Rattus norvegicus Tpr (Nucleoprotein TPR)

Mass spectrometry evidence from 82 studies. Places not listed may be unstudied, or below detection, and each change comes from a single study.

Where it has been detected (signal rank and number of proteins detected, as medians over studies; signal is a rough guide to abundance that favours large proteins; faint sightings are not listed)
• R28 cells — rank 37 of 4200 (1 study)
• neurointermediate lobe of pituitary — rank 120 of 7400 (2 studies, 110 to 120)
• heart primordium — rank 210 of 7200 (1 study)
• INS-1 cells — rank 240 of 5000 (1 study)
• INS-1 832/13 cells — rank 190 of 3200 (1 study)
• thymus — rank 230 of 3800 (1 study)
• primitive heart tube — rank 330 of 7100 (1 study)
• Sertoli cells — rank 330 of 4400 (1 study)
• lateral septum — rank 320 of 3800 (1 study)
• spermatocytes — rank 340 of 4300 (1 study)
• oligodendrocyte precursor cells — rank 310 of 3400 (1 study)
• cardiomyocyte-neuron co-culture — rank 350 of 2500 (1 study)
• astrocytes — rank 440 of 3700 (1 study)
• ependymal cells — rank 280 of 1100 (1 study)
• INS-1E cells — rank 730 of 6300 (2 studies, 110 to 1400)
• RCS cells — rank 630 of 3400 (1 study)
• atrial cardiomyocytes — rank 800 of 4400 (1 study)
• cortical neurons — rank 820 of 4700 (1 study)
• C6 cells — rank 440 of 1300 (1 study)
• cardiomyocytes — rank 720 of 3500 (4 studies, 350 to 1200)
• left atrium — rank 940 of 5600 (1 study)
• right atrium — rank 980 of 5700 (1 study)
• spermatids — rank 850 of 4200 (1 study)
• heart ventricle — rank 630 of 2100 (1 study)
• gastrocnemius muscle — rank 280 of 400 (1 study)
• nucleus accumbens — rank 1100 of 5900 (2 studies, 600 to 1600)
• medial prefrontal cortex — rank 1000 of 4500 (1 study)
• left ventricle — rank 1100 of 5400 (1 study)
• spleen — rank 790 of 2600 (1 study)
• right ventricle — rank 1100 of 5300 (1 study)
• heart left ventricle — rank 980 of 3300 (4 studies, 700 to 2500)
• hippocampus — rank 1200 of 5000 (6 studies, 600 to 3700)
• PC12 cells — rank 1100 of 3600 (3 studies, 580 to 1300)
• heart — rank 1200 of 4600 (5 studies, 200 to 3000)
• cultured neuronal cells — rank 1400 of 6300 (1 study)
• bone marrow mesenchymal stromal cells — rank 1600 of 7300 (1 study)
• muscle — rank 710 of 1400 (1 study)
• NR8383 cells — rank 1200 of 3700 (2 studies, 670 to 1800)
• biotube graft — rank 830 of 1600 (1 study)
• submandibular gland — rank 1600 of 4700 (1 study)
• frontal cortex — rank 1800 of 5800 (2 studies, 1300 to 2300)
• kidney — rank 1700 of 5100 (5 studies, 1100 to 2700)
• liver — rank 1500 of 3400 (11 studies, middle half 1300 to 1700)
• colon — rank 1100 of 1800 (1 study)
• prostate — rank 1700 of 3900 (1 study)
• lung — rank 1900 of 5100 (3 studies, 1400 to 2000)
• spinal cord — rank 2100 of 6200 (3 studies, 1900 to 3400)
• brain — rank 1700 of 3700 (4 studies, 260 to 1900)
• glomerulus — rank 2300 of 6200 (1 study)
• medial amygdala — rank 2000 of 4500 (1 study)
• testis — rank 1600 of 2900 (3 studies, 1100 to 2400)
• kidney tubules — rank 2500 of 5900 (1 study)
• cerebellum molecular layer — rank 2500 of 5100 (1 study)
• cerebral cortex — rank 2200 of 3900 (1 study)
• skeletal muscle — rank 2100 of 3400 (1 study)
• trigeminal ganglion — rank 2800 of 4800 (1 study)
• cerebellar white matter — rank 2900 of 4900 (1 study)

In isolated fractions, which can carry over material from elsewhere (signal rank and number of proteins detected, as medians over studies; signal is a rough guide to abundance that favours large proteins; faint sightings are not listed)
• INS-1E cells, nucleus — rank 230 of 9300 (1 study)
• cardiomyocytes, membranes and myofilaments — rank 190 of 1500 (1 study)
• cultured neuronal cells, culture medium — rank 350 of 2900 (1 study)
• PC12 cells, culture medium — rank 310 of 1900 (1 study)
• L6 myoblasts, membranes — rank 650 of 6200 (1 study)
• spermatids, manchette — rank 370 of 1700 (1 study)

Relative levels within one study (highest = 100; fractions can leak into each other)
• spleen 100, lung 35, testis 30, kidney 30, down to skeletal muscle 16
• fractions of INS-1E cells: nucleus 100, whole 8, membranes 3, cytoplasm 1

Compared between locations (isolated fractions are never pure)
• Rattus norvegicus; cardiac fibroblasts vs cardiomyocytes: 4.8× lower (n=3)
• Rattus norvegicus INS-1E cells; cytoplasm vs total lysate: 9.7× lower (n=3)
• Rattus norvegicus INS-1E cells; membrane fraction vs total lysate: 4× lower (n=3)
• Rattus norvegicus INS-1E cells; nucleus vs total lysate: 12× higher (n=3)
• Rattus norvegicus; skeletal muscle vs liver, both fresh frozen: 2.3× higher (n=4)

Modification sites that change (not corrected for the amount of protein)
• S2040 phosphorylation (F1MA98): differentiated rat L6 myotubes; hyperosmotic stress vs untreated: 2× higher (n=3)
• S2070 phosphorylation (F1MA98): differentiated rat L6 myotubes; hyperosmotic stress vs untreated: 1.5× higher (n=3)
• S2152 phosphorylation (F1MA98): rat cardiac cells in an in vitro model of myocardial hypertrophy and fibrosis; myocardial hypertrophy and fibrosis model vs control: 1.8× lower (n=3)
• S2152 phosphorylation (F1MA98): kidney of Wistar rats; cyclosporine A (3 days) vs saline vehicle: 2× higher (n=4)
• S2152 phosphorylation (F1MA98): kidney of Wistar rats; cyclosporine A (3 weeks) vs saline vehicle: 1.9× higher (n=4)
• S2152 phosphorylation (F1MA98): differentiated rat L6 myotubes; hyperosmotic stress vs untreated: 3.1× higher (n=3)